Title: Inosine-5'-monophosphate dehydrogenase (APZ42_030837), Daphnia magna

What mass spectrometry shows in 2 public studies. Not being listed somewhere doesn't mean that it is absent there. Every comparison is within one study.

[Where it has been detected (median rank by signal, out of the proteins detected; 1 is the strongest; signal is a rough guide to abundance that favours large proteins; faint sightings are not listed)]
  whole body [no. 740 of 4400 (1 study)]
  whole organism [no. 900 of 2300 (1 study)]
  gut [no. 1500 of 5000 (1 study)]